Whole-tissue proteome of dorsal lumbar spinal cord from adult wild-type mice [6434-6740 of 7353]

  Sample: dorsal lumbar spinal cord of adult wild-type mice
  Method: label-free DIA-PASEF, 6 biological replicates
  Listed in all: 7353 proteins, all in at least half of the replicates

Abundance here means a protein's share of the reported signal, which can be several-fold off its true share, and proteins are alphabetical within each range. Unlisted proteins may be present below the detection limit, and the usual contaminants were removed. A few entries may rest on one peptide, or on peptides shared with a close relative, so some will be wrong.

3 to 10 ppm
Aar2; Abca8b; Abca9; Abcc4; Abcc5; Adcyap1; Adra1b; Afap1.
Afg3l1; Ahdc1; Akap13; Akr1c13; Alg13; Anapc10; Angel1; Ano3.
Antxr1; Ap5z1; Arid1a; Arl6ip4; Armcx1; Arrdc1; Asb1; Asb6.
Ascc2; Ascc3; Atg14; Atp4a; B3glct; B9d1; B9d2; Bad.
Bbs2; Bet1l; Bfar; Ca13; Ca8; Camk2n1; Camk2n2; Casp9.
Ccdc134; Ccdc97; Ccser2; Cdc73; Cdh8; Cdk5r2; Cep104; Cggbp1.
Chadl; Chd8; Ciao3; Clip4; Cln5; Cmtm6; Cnot8; Colgalt1.
Cpa1; Csmd1; Cstf1; Cstf2t; Ctc1; Cth; Cwc27; Cx3cl1.
D2hgdh; Ddx41; Def8; Dera; Dhtkd1; Dlg5; Dmac2; Dnaaf10.
Dnajc28; Dnajc4; Dusp14; Dusp23; Elapor1; Elovl4; Epm2a; Exosc1.
Exosc10; Exosc7; Fam107a; Fam92a; Faxc; Fbxo31; Fbxw5; Flcn.
Fmo5; Fra10ac1; Frmpd4; Ftsj3; Fuca2; Gabpa; Garem1; Gatad2a.
Gbp4; Gigyf1; Glyctk; Gpat4; Gpatch11; Gpn1; Gpn3; Grid2ip.
Grn; Gtdc1; Gtf2a1; Gulp1; Hat1; Hcls1; Hcn3; Hcn4.
Heatr3; Hmgcr; Hspb11; Htr1b; Ica1l; Icam2; Idnk; Ifngr1.
Ift74; Ift88; Igdcc4; Il18; Inpp4b; Irf2bp2; Isoc2b; Itgb1bp1.
Itpkc; Kcnh2; Kcnh8; Kctd9; Kdm3b; Kif20b; Kifc3; Klhl9.
Krtcap2; Laptm4a; Lipt2; Lrch3; Lrfn2; Lrfn4; Lrfn5; Lrp11.
Lrrc4; Lrrc4c; Lrrtm1; Ly6c1; Man1a2; Map3k10; Map3k13; Mast3.
Mcmbp; Med20; Men1; Mettl15; Mfsd3; Mid2; Mis18bp1; Mitd1.
Mllt11; Mmp17; Mon1b; Mpp7; Mybpc2; Myoc; Nadsyn1; Nat1.
Nckap1l; Ncoa1; Ndfip2; Ndn; Nfyb; Nifk; Nmnat1; Nol9.
Npr2; Nr2c2ap; Nr2f1/Nr2f2; Nsmaf; Nsun6; Ntan1; Nucb2; Ogfod3.
Otub2; Otud4; P2rx4; Pcdh19; Pcdha4/Pcdha7; Pcnx3; Pex12; Pex16.
Pfdn6; Phf2; Phlpp2; Phykpl; Pkd2; Plod3; Plpp1; Plpp6.
Polr3b; Ppp1r10; Prpf39; Prpf40b; Psmg4; Pstk; Ptpn2; Pusl1.
Rab32; Rab3il1; Rab40c; Radil; Ralgps2; Raver1; Rbbp6; Rbfox2.
Rbks; Rbm27; Rbm28; Rcn3; Rcor1; Relt; Retsat; Rgcc.
Rhbdf1; Rims4; Rnf130; Rnf34; Rpap1; Rps19bp1; Rrp12; Rtn4rl1.
S100a11; Sall2; Samd10; Scin; Scn3a/Scn8a; Sdk2; Serpind1; Sez6.
Sil1; Slc26a6; Slc29a3; Slc35e1; Slc35f3; Spred2; Spry2; Srek1.
Ssh1; St3gal4; St3gal5; Steep1; Stk10; Stk32a; Strip2; Sumf1.
Syf2; Tbc1d1; Tdp2; Tefm; Tfe3; Tgs1; Thbs1; Tm7sf3.
Tmem175; Tmem237; Tmem260; Tmem275; Tnks; Topaz1; Tor2a; Tprkb.
Trim33; Trip4; Trpm2; Trrap; Tsen15; Tspan3; Tspan5; Ttc26.
Ttll7; Txlnb; Tyw3; Ubxn2a; Uck2; Ulk1; Urgcp; Vangl1.
Vav2; Vps37b; Vstm2a; Wdr33; Wdr70; Wdr73; Wdsub1; Xab2.
Xiap; Xk; Xkr7; Yeats4; Yy1; Zhx3; Zmat4; Zmiz1.
Zmym2; Zmym3; Znf22.